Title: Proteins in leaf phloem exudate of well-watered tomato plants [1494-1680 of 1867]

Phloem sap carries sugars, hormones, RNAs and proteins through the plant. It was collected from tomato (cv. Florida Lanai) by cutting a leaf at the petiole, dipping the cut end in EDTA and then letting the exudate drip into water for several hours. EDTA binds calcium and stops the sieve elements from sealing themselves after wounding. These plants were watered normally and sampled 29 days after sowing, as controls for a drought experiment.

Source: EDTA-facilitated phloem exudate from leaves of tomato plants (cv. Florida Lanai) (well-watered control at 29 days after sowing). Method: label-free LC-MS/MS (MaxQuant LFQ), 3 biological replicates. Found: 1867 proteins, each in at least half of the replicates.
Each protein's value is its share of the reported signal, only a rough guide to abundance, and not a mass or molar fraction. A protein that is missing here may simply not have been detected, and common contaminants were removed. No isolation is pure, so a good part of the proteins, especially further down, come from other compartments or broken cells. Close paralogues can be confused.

{"gene or accession": "K4B3Y8", "description": "PLCXc domain-containing protein", "amount (ppm)": 35, "found in": "3/3"}
{"gene or accession": "LOC101252925", "description": "Importin N-terminal domain-containing protein", "amount (ppm)": 35, "found in": "3/3"}
{"gene or accession": "cgt", "description": "GDSL lipase-like chlorogenate-dependent caffeoyltransferase", "amount (ppm)": 35, "found in": "3/3"}
{"gene or accession": "PFP-ALPHA", "description": "Pyrophosphate--fructose 6-phosphate 1-phosphotransferase subunit alpha", "amount (ppm)": 35, "found in": "3/3"}
{"gene or accession": "LOC104647958", "description": "Ferritin", "amount (ppm)": 35, "found in": "3/3"}
{"gene or accession": "A0A3Q7J418", "description": "DUF1995 domain-containing protein", "amount (ppm)": 35, "found in": "3/3"}
{"gene or accession": "A0A3Q7HI48", "description": "3'(2'),5'-bisphosphate nucleotidase", "amount (ppm)": 35, "found in": "2/3"}
{"gene or accession": "A0A3Q7EKI8", "description": "Peroxisomal membrane protein 11D", "amount (ppm)": 35, "found in": "3/3"}
{"gene or accession": "A0A3Q7G6P9", "description": "Ras-related protein Rab7", "amount (ppm)": 35, "found in": "3/3"}
{"gene or accession": "LOC101263849", "description": "CBM20 domain-containing protein", "amount (ppm)": 35, "found in": "3/3"}
{"gene or accession": "LOC101252850", "description": "Uncharacterized protein", "amount (ppm)": 35, "found in": "3/3"}
{"gene or accession": "LOC101250079", "description": "Anthocyanin acyltransferase", "amount (ppm)": 34, "found in": "2/3"}
{"gene or accession": "LOC101268403", "description": "Large ribosomal subunit protein uL29c", "amount (ppm)": 34, "found in": "3/3"}
{"gene or accession": "A0A3Q7GAY2", "description": "Maf-like protein", "amount (ppm)": 34, "found in": "3/3"}
{"gene or accession": "A0A3Q7HCG1", "description": "Glycosyltransferase N-terminal domain-containing protein", "amount (ppm)": 34, "found in": "3/3"}
{"gene or accession": "LOC101055509", "description": "Hop-interacting protein THI002", "amount (ppm)": 34, "found in": "3/3"}
{"gene or accession": "gluII", "description": "Alpha glucosidase II", "amount (ppm)": 34, "found in": "3/3"}
{"gene or accession": "LOC101258330", "description": "Complex III subunit 9", "amount (ppm)": 34, "found in": "3/3"}
{"gene or accession": "LOC101245116", "description": "HMA domain-containing protein", "amount (ppm)": 33, "found in": "3/3"}
{"gene or accession": "A0A3Q7EHJ9", "description": "Glucose-1-phosphate adenylyltransferase", "amount (ppm)": 33, "found in": "2/3"}
{"gene or accession": "LOC101255548", "description": "Eukaryotic translation initiation factor 3 subunit M", "amount (ppm)": 33, "found in": "2/3"}
{"gene or accession": "PHYB1", "description": "Phytochrome B1", "amount (ppm)": 33, "found in": "3/3"}
{"gene or accession": "CCS", "description": "Putative copper/zinc superoxide dismutase copper chaperone", "amount (ppm)": 33, "found in": "3/3"}
{"gene or accession": "A0A3Q7H9X4", "description": "Glycosyltransferase", "amount (ppm)": 33, "found in": "3/3"}
{"gene or accession": "A0A3Q7INM8", "description": "Cell wall hydroxyproline-rich glycoprotein", "amount (ppm)": 33, "found in": "2/3"}
{"gene or accession": "A0A3Q7HPT3", "description": "SurE domain-containing protein", "amount (ppm)": 33, "found in": "3/3"}
{"gene or accession": "LOC101247861", "description": "ACB domain-containing protein", "amount (ppm)": 33, "found in": "3/3"}
{"gene or accession": "A0A3Q7FCM8", "description": "Dentin sialophosphoprotein-like", "amount (ppm)": 33, "found in": "2/3"}
{"gene or accession": "A0A3Q7HVM3", "description": "Phospholipase D", "amount (ppm)": 33, "found in": "3/3"}
{"gene or accession": "LOC101264321", "description": "Localized to the inner membrane of the chloroplast", "amount (ppm)": 33, "found in": "3/3"}
{"gene or accession": "LOC101257841", "description": "40S ribosomal protein S12", "amount (ppm)": 33, "found in": "2/3"}
{"gene or accession": "A0A3Q7GHC2", "description": "AAI domain-containing protein", "amount (ppm)": 33, "found in": "2/3"}
{"gene or accession": "LOC101247557", "description": "Wound-induced proteinase inhibitor 1", "amount (ppm)": 32, "found in": "3/3"}
{"gene or accession": "LOC101251764", "description": "Pantothenate kinase 2", "amount (ppm)": 32, "found in": "3/3"}
{"gene or accession": "LOC101256514", "description": "Aldo_ket_red domain-containing protein", "amount (ppm)": 32, "found in": "3/3"}
{"gene or accession": "LOC101262041", "description": "Polyketide_cyc domain-containing protein", "amount (ppm)": 32, "found in": "3/3"}
{"gene or accession": "LOC101260819", "description": "W2 domain-containing protein", "amount (ppm)": 32, "found in": "3/3"}
{"gene or accession": "LOC101255248", "description": "CCG-binding protein 1", "amount (ppm)": 32, "found in": "2/3"}
{"gene or accession": "LOC101266344", "description": "ADP-ribosylation factor 1", "amount (ppm)": 32, "found in": "3/3"}
{"gene or accession": "A0A3Q7F171", "description": "Pept_C1 domain-containing protein", "amount (ppm)": 32, "found in": "2/3"}
{"gene or accession": "LOC101247926", "description": "2-carboxy-D-arabinitol-1-phosphatase", "amount (ppm)": 31, "found in": "3/3"}
{"gene or accession": "LOC101264428", "description": "Maternal effect embryo arrest 59", "amount (ppm)": 31, "found in": "2/3"}
{"gene or accession": "LOC101251433", "description": "Rubisco accumulation factor 1, chloroplastic", "amount (ppm)": 31, "found in": "3/3"}
{"gene or accession": "GSH1", "description": "Glutamate--cysteine ligase, chloroplastic", "amount (ppm)": 31, "found in": "3/3"}
{"gene or accession": "A0A3Q7I8W0", "description": "NADP-dependent oxidoreductase domain-containing protein", "amount (ppm)": 31, "found in": "3/3"}
{"gene or accession": "A0A3Q7FA33", "description": "WD_REPEATS_REGION domain-containing protein", "amount (ppm)": 31, "found in": "3/3"}
{"gene or accession": "A0A3Q7F576", "description": "Phospholipase A1", "amount (ppm)": 31, "found in": "3/3"}
{"gene or accession": "A0A3Q7EN57", "description": "Mitochondrial Rho GTPase", "amount (ppm)": 31, "found in": "2/3"}
{"gene or accession": "LOC101245023", "description": "Protein RETICULATA-RELATED 4, chloroplastic", "amount (ppm)": 31, "found in": "3/3"}
{"gene or accession": "LOC101259149", "description": "Endoglucanase", "amount (ppm)": 31, "found in": "2/3"}
{"gene or accession": "LOC101265818", "description": "DUF4205 domain-containing protein", "amount (ppm)": 31, "found in": "3/3"}
{"gene or accession": "A0A494G8P7", "description": "L-arabinokinase", "amount (ppm)": 31, "found in": "3/3"}
{"gene or accession": "A0A3Q7EPU2", "description": "ATP-dependent Clp protease proteolytic subunit", "amount (ppm)": 31, "found in": "3/3"}
{"gene or accession": "A0A3Q7GMS7", "description": "Small nuclear ribonucleoprotein-associated protein", "amount (ppm)": 31, "found in": "3/3"}
{"gene or accession": "LOC101260768", "description": "Signal peptidase complex subunit 3", "amount (ppm)": 31, "found in": "3/3"}
{"gene or accession": "A0A3Q7F2A0", "description": "Coatomer subunit zeta", "amount (ppm)": 31, "found in": "2/3"}
{"gene or accession": "VKOR", "description": "Vitamin K epoxide reductase", "amount (ppm)": 31, "found in": "3/3"}
{"gene or accession": "A0A3Q7HF81", "description": "Protein kinase domain-containing protein", "amount (ppm)": 31, "found in": "3/3"}
{"gene or accession": "LOC101264358", "description": "Usp domain-containing protein", "amount (ppm)": 31, "found in": "3/3"}
{"gene or accession": "LOC101267627", "description": "Calcyclin-binding protein", "amount (ppm)": 30, "found in": "3/3"}
{"gene or accession": "ide", "description": "Insulin degrading enzyme", "amount (ppm)": 30, "found in": "3/3"}
{"gene or accession": "LeRab1A", "description": "Small GTP-binding protein", "amount (ppm)": 30, "found in": "3/3"}
{"gene or accession": "LOC101257478", "description": "PH domain-containing protein", "amount (ppm)": 30, "found in": "3/3"}
{"gene or accession": "LOC101245055", "description": "SAP domain-containing protein", "amount (ppm)": 30, "found in": "3/3"}
{"gene or accession": "A0A3Q7FUU1", "description": "H15 domain-containing protein", "amount (ppm)": 30, "found in": "3/3"}
{"gene or accession": "LOC101254843", "description": "Nudix hydrolase domain-containing protein", "amount (ppm)": 30, "found in": "3/3"}
{"gene or accession": "A0A3Q7EK95", "description": "3-hydroxyisobutyryl-CoA hydrolase", "amount (ppm)": 30, "found in": "3/3"}
{"gene or accession": "A0A3Q7H4L7", "description": "Sucrose phosphate synthase", "amount (ppm)": 30, "found in": "2/3"}
{"gene or accession": "LOC101262362", "description": "Thioredoxin domain-containing protein", "amount (ppm)": 30, "found in": "2/3"}
{"gene or accession": "LOC101255389", "description": "Peptidase_S9 domain-containing protein", "amount (ppm)": 30, "found in": "3/3"}
{"gene or accession": "A0A3Q7I3V5", "description": "R3H-assoc domain-containing protein", "amount (ppm)": 30, "found in": "2/3"}
{"gene or accession": "A0A3Q7IHY6", "description": "glycerol-1-phosphatase", "amount (ppm)": 30, "found in": "2/3"}
{"gene or accession": "PP5", "description": "Serine/threonine-protein phosphatase 5", "amount (ppm)": 29, "found in": "2/3"}
{"gene or accession": "A0A3Q7ITL4", "description": "Heat shock protein 70", "amount (ppm)": 29, "found in": "2/3"}
{"gene or accession": "LOC101258529", "description": "Peroxidase", "amount (ppm)": 29, "found in": "3/3"}
{"gene or accession": "A0A3Q7I6P6", "description": "Heat shock 70 kDa protein 17", "amount (ppm)": 29, "found in": "2/3"}
{"gene or accession": "A0A3Q7FTL7", "description": "Polygalacturonase", "amount (ppm)": 29, "found in": "3/3"}
{"gene or accession": "LOC101262979", "description": "Eukaryotic translation initiation factor 3 subunit I", "amount (ppm)": 29, "found in": "2/3"}
{"gene or accession": "A0A3Q7F0V4", "description": "Thioredoxin domain-containing protein", "amount (ppm)": 29, "found in": "2/3"}
{"gene or accession": "rpl2-A", "description": "Large ribosomal subunit protein uL2cz/uL2cy", "amount (ppm)": 29, "found in": "2/3"}
{"gene or accession": "LOC101248809", "description": "GFO_IDH_MocA domain-containing protein", "amount (ppm)": 29, "found in": "3/3"}
{"gene or accession": "A0A3Q7JE51", "description": "ABC transporter domain-containing protein", "amount (ppm)": 29, "found in": "3/3"}
{"gene or accession": "LOC101256817", "description": "EF-hand domain-containing protein", "amount (ppm)": 29, "found in": "3/3"}
{"gene or accession": "A0A3Q7G5W3", "description": "C2 domain-containing protein", "amount (ppm)": 29, "found in": "2/3"}
{"gene or accession": "LOC101266979", "description": "Single-stranded DNA binding protein Ssb-like OB fold domain-containing protein", "amount (ppm)": 29, "found in": "3/3"}
{"gene or accession": "A0A3Q7J1J0", "description": "Str_synth domain-containing protein", "amount (ppm)": 29, "found in": "2/3"}
{"gene or accession": "A0A3Q7GKL8", "description": "protein disulfide-isomerase", "amount (ppm)": 29, "found in": "2/3"}
{"gene or accession": "A0A3Q7H696", "description": "Epimerase domain-containing protein", "amount (ppm)": 29, "found in": "3/3"}
{"gene or accession": "LOC101257271", "description": "anthranilate phosphoribosyltransferase", "amount (ppm)": 29, "found in": "2/3"}
{"gene or accession": "LOC101245995", "description": "Endoglucanase", "amount (ppm)": 28, "found in": "3/3"}
{"gene or accession": "LOC101258115", "description": "N-acetyltransferase domain-containing protein", "amount (ppm)": 28, "found in": "3/3"}
{"gene or accession": "LOC101264976", "description": "PCI domain-containing protein", "amount (ppm)": 28, "found in": "3/3"}
{"gene or accession": "FKBP15-2", "description": "Peptidylprolyl isomerase", "amount (ppm)": 28, "found in": "2/3"}
{"gene or accession": "sir", "description": "Sulfite reductase", "amount (ppm)": 28, "found in": "3/3"}
{"gene or accession": "A0A3Q7FD49", "description": "Uncharacterized protein", "amount (ppm)": 28, "found in": "2/3"}
{"gene or accession": "LOC101246533", "description": "dihydroxy-acid dehydratase", "amount (ppm)": 28, "found in": "2/3"}
{"gene or accession": "LOC101248921", "description": "Protein kinase domain-containing protein", "amount (ppm)": 28, "found in": "3/3"}
{"gene or accession": "A0A3Q7HSH2", "description": "Longin domain-containing protein", "amount (ppm)": 28, "found in": "2/3"}
{"gene or accession": "LOC101268389", "description": "IST1-like protein", "amount (ppm)": 28, "found in": "2/3"}
{"gene or accession": "LOC101261352", "description": "RRM domain-containing protein", "amount (ppm)": 28, "found in": "3/3"}
{"gene or accession": "LOC101254562", "description": "Aldo_ket_red domain-containing protein", "amount (ppm)": 28, "found in": "3/3"}
{"gene or accession": "LOC101245986", "description": "DUF4149 domain-containing protein", "amount (ppm)": 28, "found in": "2/3"}
{"gene or accession": "OPR3", "description": "12-oxophytodienoate reductase 3", "amount (ppm)": 28, "found in": "2/3"}
{"gene or accession": "LOC101266918", "description": "D-3-phosphoglycerate dehydrogenase", "amount (ppm)": 27, "found in": "2/3"}
{"gene or accession": "LOC101245021", "description": "Plug_translocon domain-containing protein", "amount (ppm)": 27, "found in": "2/3"}
{"gene or accession": "LOC101268044", "description": "Ferredoxin--NADP reductase, chloroplastic", "amount (ppm)": 27, "found in": "2/3"}
{"gene or accession": "A0A3Q7FWP9", "description": "Coatomer subunit beta", "amount (ppm)": 27, "found in": "3/3"}
{"gene or accession": "HSC-I", "description": "Heat shock cognate 70 kDa protein 1", "amount (ppm)": 27, "found in": "3/3"}
{"gene or accession": "LOC101260416", "description": "HABP4_PAI-RBP1 domain-containing protein", "amount (ppm)": 27, "found in": "2/3"}
{"gene or accession": "LOC101262726", "description": "PX domain-containing protein", "amount (ppm)": 27, "found in": "3/3"}
{"gene or accession": "A0A3Q7HQR2", "description": "Uncharacterized protein", "amount (ppm)": 27, "found in": "2/3"}
{"gene or accession": "LOC101266652", "description": "Lipase_GDSL domain-containing protein", "amount (ppm)": 27, "found in": "2/3"}
{"gene or accession": "LOC101266327", "description": "Pollen-specific protein C13", "amount (ppm)": 27, "found in": "2/3"}
{"gene or accession": "CPT7", "description": "Cis-prenyltransferase 7, chloroplastic", "amount (ppm)": 27, "found in": "2/3"}
{"gene or accession": "LOC101248382", "description": "Cellulose synthase", "amount (ppm)": 27, "found in": "2/3"}
{"gene or accession": "LOC101256088", "description": "Uncharacterized protein", "amount (ppm)": 27, "found in": "3/3"}
{"gene or accession": "LOC101251692", "description": "Wound-induced basic protein", "amount (ppm)": 27, "found in": "3/3"}
{"gene or accession": "A0A3Q7EKN2", "description": "BEACH domain-containing protein C2", "amount (ppm)": 27, "found in": "3/3"}
{"gene or accession": "LOC101260173", "description": "AB hydrolase-1 domain-containing protein", "amount (ppm)": 26, "found in": "2/3"}
{"gene or accession": "A0A3Q7F1T3", "description": "Uncharacterized protein", "amount (ppm)": 26, "found in": "3/3"}
{"gene or accession": "LOC101257584", "description": "Probable bifunctional methylthioribulose-1-phosphate dehydratase/enolase-phosphatase E1", "amount (ppm)": 26, "found in": "2/3"}
{"gene or accession": "A0A3Q7FU30", "description": "C2 domain-containing protein", "amount (ppm)": 26, "found in": "2/3"}
{"gene or accession": "PRO2", "description": "Delta-1-pyrroline-5-carboxylate synthase", "amount (ppm)": 26, "found in": "2/3"}
{"gene or accession": "LOC101263496", "description": "ADP,ATP carrier protein", "amount (ppm)": 26, "found in": "2/3"}
{"gene or accession": "LOC101266557", "description": "NAD-dependent epimerase/dehydratase domain-containing protein", "amount (ppm)": 26, "found in": "2/3"}
{"gene or accession": "ADH2B7d", "description": "Aldedh domain-containing protein", "amount (ppm)": 26, "found in": "2/3"}
{"gene or accession": "LOC101259821", "description": "type I protein arginine methyltransferase", "amount (ppm)": 26, "found in": "3/3"}
{"gene or accession": "LOC101245776", "description": "UBX domain-containing protein", "amount (ppm)": 26, "found in": "2/3"}
{"gene or accession": "A0A3Q7IL60", "description": "Adenylyl-sulfate kinase", "amount (ppm)": 26, "found in": "3/3"}
{"gene or accession": "LOC101262391", "description": "AMP-binding domain-containing protein", "amount (ppm)": 25, "found in": "3/3"}
{"gene or accession": "A0A3Q7J2K1", "description": "acylaminoacyl-peptidase", "amount (ppm)": 25, "found in": "2/3"}
{"gene or accession": "A0A3Q7E7B4", "description": "PDZ domain-containing protein", "amount (ppm)": 25, "found in": "2/3"}
{"gene or accession": "A0A3Q7HEV4", "description": "Arf-GAP domain-containing protein", "amount (ppm)": 25, "found in": "3/3"}
{"gene or accession": "LOC101249763", "description": "FAD-binding PCMH-type domain-containing protein", "amount (ppm)": 25, "found in": "2/3"}
{"gene or accession": "A0A3Q7H0L2", "description": "AP-2 complex subunit alpha", "amount (ppm)": 25, "found in": "2/3"}
{"gene or accession": "A0A3Q7I629", "description": "Sucrose synthase", "amount (ppm)": 25, "found in": "3/3"}
{"gene or accession": "LOC101250382", "description": "Cellulase domain-containing protein", "amount (ppm)": 25, "found in": "3/3"}
{"gene or accession": "LOC101259322", "description": "phospholipid:diacylglycerol acyltransferase", "amount (ppm)": 25, "found in": "3/3"}
{"gene or accession": "D2KQI9", "description": "Succinate dehydrogenase [ubiquinone] iron-sulfur subunit, mitochondrial", "amount (ppm)": 24, "found in": "2/3"}
{"gene or accession": "LOC104649487", "description": "ANK_REP_REGION domain-containing protein", "amount (ppm)": 24, "found in": "2/3"}
{"gene or accession": "A0A3Q7HJ31", "description": "Bgal_small_N domain-containing protein", "amount (ppm)": 24, "found in": "2/3"}
{"gene or accession": "A0A3Q7HZL2", "description": "SHSP domain-containing protein", "amount (ppm)": 24, "found in": "2/3"}
{"gene or accession": "A0A3Q7HHB4", "description": "Ubiquitin carboxyl-terminal hydrolase", "amount (ppm)": 24, "found in": "3/3"}
{"gene or accession": "PTI1", "description": "Pto-interacting protein 1", "amount (ppm)": 24, "found in": "3/3"}
{"gene or accession": "LOC101262099", "description": "Calcium-transporting ATPase", "amount (ppm)": 24, "found in": "2/3"}
{"gene or accession": "NAGK", "description": "N-acetylglutamate kinase", "amount (ppm)": 24, "found in": "3/3"}
{"gene or accession": "LOC101253727", "description": "Importin subunit alpha", "amount (ppm)": 24, "found in": "2/3"}
{"gene or accession": "LOC101249706", "description": "Uncharacterized protein", "amount (ppm)": 24, "found in": "2/3"}
{"gene or accession": "A0A3Q7GKH4", "description": "BHLH domain-containing protein", "amount (ppm)": 24, "found in": "3/3"}
{"gene or accession": "LOC101267705", "description": "Anion-transporting ATPase-like domain-containing protein", "amount (ppm)": 24, "found in": "3/3"}
{"gene or accession": "SQD1", "description": "UDP-sulfoquinovose synthase", "amount (ppm)": 24, "found in": "2/3"}
{"gene or accession": "LOC101257751", "description": "Glucosidase 2 subunit beta", "amount (ppm)": 24, "found in": "2/3"}
{"gene or accession": "A0A3Q7FAA0", "description": "Fungal lipase-type domain-containing protein", "amount (ppm)": 24, "found in": "3/3"}
{"gene or accession": "GSH2", "description": "Glutathione synthetase, chloroplastic", "amount (ppm)": 24, "found in": "2/3"}
{"gene or accession": "CHS1", "description": "Chalcone synthase 1", "amount (ppm)": 24, "found in": "2/3"}
{"gene or accession": "LOC101252316", "description": "Isochorismatase domain-containing protein", "amount (ppm)": 24, "found in": "2/3"}
{"gene or accession": "A0A3Q7FPE4", "description": "Uncharacterized protein", "amount (ppm)": 24, "found in": "2/3"}
{"gene or accession": "LOC101247715", "description": "Vacuolar protein sorting-associated protein 26A", "amount (ppm)": 24, "found in": "2/3"}
{"gene or accession": "LOC101255787", "description": "OBG-type G domain-containing protein", "amount (ppm)": 24, "found in": "3/3"}
{"gene or accession": "A0A3Q7FWK4", "description": "WD_REPEATS_REGION domain-containing protein", "amount (ppm)": 23, "found in": "3/3"}
{"gene or accession": "LOC101248760", "description": "U2A'/phosphoprotein 32 family A C-terminal domain-containing protein", "amount (ppm)": 23, "found in": "3/3"}
{"gene or accession": "A0A3Q7JYM5", "description": "6,7-dimethyl-8-ribityllumazine synthase", "amount (ppm)": 23, "found in": "2/3"}
{"gene or accession": "A0A3Q7JQU3", "description": "Cupin type-1 domain-containing protein", "amount (ppm)": 23, "found in": "2/3"}
{"gene or accession": "A0A3Q7IFA5", "description": "CHCH domain-containing protein", "amount (ppm)": 23, "found in": "2/3"}
{"gene or accession": "A0A3Q7FNK6", "description": "NAD(P)-bd_dom domain-containing protein", "amount (ppm)": 23, "found in": "2/3"}
{"gene or accession": "A0A3Q7I9J3", "description": "Protein THYLAKOID FORMATION1, chloroplastic", "amount (ppm)": 23, "found in": "2/3"}
{"gene or accession": "A0A3Q7I0E1", "description": "Uncharacterized protein", "amount (ppm)": 23, "found in": "2/3"}
{"gene or accession": "LOC101262219", "description": "Peptide N-acetyl-beta-D-glucosaminyl asparaginase amidase A N-terminal domain-containing protein", "amount (ppm)": 23, "found in": "2/3"}
{"gene or accession": "A0A3Q7J2J4", "description": "Nop domain-containing protein", "amount (ppm)": 23, "found in": "3/3"}
{"gene or accession": "A0A3Q7JRW8", "description": "60S ribosomal protein L31", "amount (ppm)": 23, "found in": "2/3"}
{"gene or accession": "LOC101261856", "description": "26S proteasome non-ATPase regulatory subunit 1 homolog", "amount (ppm)": 22, "found in": "3/3"}
{"gene or accession": "LOC101266708", "description": "TPR repeat-containing thioredoxin TDX", "amount (ppm)": 22, "found in": "3/3"}
{"gene or accession": "A0A3Q7HTA5", "description": "Cytochrome P450", "amount (ppm)": 22, "found in": "2/3"}
{"gene or accession": "CYP96A48", "description": "Cytochrome P450", "amount (ppm)": 22, "found in": "3/3"}
{"gene or accession": "A0A3Q7ES60", "description": "TPR_REGION domain-containing protein", "amount (ppm)": 22, "found in": "3/3"}
{"gene or accession": "A0A3Q7J4Y3", "description": "SufE domain-containing protein", "amount (ppm)": 22, "found in": "3/3"}
{"gene or accession": "CD1", "description": "Cutin-deficient 1 protein", "amount (ppm)": 22, "found in": "2/3"}
{"gene or accession": "A0A3Q7GWE4", "description": "Serine/threonine-protein phosphatase", "amount (ppm)": 22, "found in": "3/3"}
{"gene or accession": "A0A3Q7HPK5", "description": "Peptidase_S9 domain-containing protein", "amount (ppm)": 22, "found in": "3/3"}
{"gene or accession": "LOC101266125", "description": "K Homology domain-containing protein", "amount (ppm)": 22, "found in": "2/3"}
{"gene or accession": "A0A3Q7IN69", "description": "TRASH domain-containing protein", "amount (ppm)": 22, "found in": "2/3"}
{"gene or accession": "LOC101253169", "description": "ENTH domain-containing protein", "amount (ppm)": 22, "found in": "3/3"}
{"gene or accession": "LOC101262807", "description": "VHS domain-containing protein", "amount (ppm)": 22, "found in": "3/3"}
{"gene or accession": "LOC101250991", "description": "Dolichyl-diphosphooligosaccharide--protein glycosyltransferase subunit 1", "amount (ppm)": 21, "found in": "3/3"}
{"gene or accession": "LOC101253323", "description": "Uncharacterized protein", "amount (ppm)": 21, "found in": "3/3"}
{"gene or accession": "LOC101264422", "description": "ADK_lid domain-containing protein", "amount (ppm)": 21, "found in": "3/3"}
{"gene or accession": "A0A3Q7IRF9", "description": "PKS_ER domain-containing protein", "amount (ppm)": 21, "found in": "2/3"}